**2-Hydroxyphenylacetic acid**

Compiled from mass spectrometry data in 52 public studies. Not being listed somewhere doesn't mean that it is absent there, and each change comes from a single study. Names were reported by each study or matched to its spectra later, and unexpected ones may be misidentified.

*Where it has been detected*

- blood plasma (Homo sapiens); 12 studies
- urine (Homo sapiens); 6 studies
- blood serum (Homo sapiens); 4 studies
- blood serum (Mus musculus); 4 studies
- feces (Homo sapiens); 3 studies
- feces (Mus musculus); 2 studies
- blood plasma (Mus musculus); 2 studies
- cultured cells (Saccharomyces cerevisiae); 2 studies
- uterine fluid (Bos taurus); 1 study
- feces (Canis lupus familiaris); 1 study
- milk (Capra hircus); 1 study
- larva (Danio rerio); 1 study
- pancreas (Homo sapiens); 1 study
- blood serum (Homo sapiens with Plasmodium falciparum); 1 study
- liver (Homo sapiens); 1 study
- HOG cells (Homo sapiens); 1 study
- intestinal lumen (Homo sapiens); 1 study
- stool (Homo sapiens); 1 study
- amniotic fluid (Homo sapiens); 1 study
- CD8 T cells (Mus musculus); 1 study
- kidney cortex (Mus musculus); 1 study
- urine (Mus musculus); 1 study
- urine (Mus musculus with Bacteroides thetaiotaomicron with Collinsella aerofaciens with Eubacterium rectale with Parabacteroides distasonis with Edwardsiella tarda); 1 study
- urine (Mus musculus with Bacteroides thetaiotaomicron with Collinsella aerofaciens with Eubacterium rectale with Parabacteroides distasonis with Edwardsiella tarda with Clostridium sporogenes); 1 study
- urine (Mus musculus with Bacteroides thetaiotaomicron); 1 study
- urine (Mus musculus with Clostridium sporogenes); 1 study
- urine (Mus musculus with Citrobacter portucalensis); 1 study
- urine (Mus musculus with Anaerostipes sp.); 1 study
- blood plasma (Mus musculus with Plasmodium chabaudi); 1 study
- cecum (Mus musculus with Escherichia coli); 1 study
- cecal contents (Mus musculus); 1 study
- liver (Mus musculus); 1 study
- rumen fluid (Ovis aries); 1 study
- hippocampus (Rattus norvegicus); 1 study
- blood plasma (Rattus norvegicus); 1 study
- feces (microbial community with Homo sapiens); 1 study

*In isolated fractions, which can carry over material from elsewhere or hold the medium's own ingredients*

- cultured cells, culture medium (Eggerthella lenta); 1 study

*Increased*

- 12 days vs 0 days after inoculation — spent medium from axenic Phaeodactylum tricornutum cultures — 37× (n=4)

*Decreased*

- 4 h after SAM withdrawal vs 0 h — SAM1 SAM2 double-knockout Saccharomyces cerevisiae cells (CEN.PK) — 2.5× (n=3)
- 6 h after SAM withdrawal vs 0 h — SAM1 SAM2 double-knockout Saccharomyces cerevisiae cells (CEN.PK) — 2.9× (n=3)
- Mul1 knockout vs wild type, both on high-fat diet — liver of adult mice fed a high-fat diet for 16 weeks — 1.9× (n=4)